## Heteroous nuclear ribonucleoprotein M (HNRNPM) in Equus caballus

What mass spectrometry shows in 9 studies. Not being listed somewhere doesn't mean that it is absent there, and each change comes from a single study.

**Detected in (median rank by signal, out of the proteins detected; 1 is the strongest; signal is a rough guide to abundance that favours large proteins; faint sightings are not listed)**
articular cartilage — no. 340 of 3000 (1 study)
deep digital flexor tendon — no. 470 of 3900 (1 study)
common digital extensor tendon — no. 470 of 3800 (1 study)
superficial digital flexor tendon — no. 530 of 4600 (1 study)
dental pulp — no. 260 of 880 (1 study)
yolk sac fluid — no. 230 of 660 (1 study)
endometrium — no. 510 of 2000 (1 study)
right ventricle — no. 1300 of 4600 (1 study)
left ventricle — no. 1100 of 3600 (2 studies, 1100 to 1200)
left atrium — no. 1100 of 3100 (3 studies, 1100 to 1300)
right atrium — no. 1300 of 3900 (2 studies, 1200 to 1400)
myofibroblasts — no. 2200 of 3200 (1 study)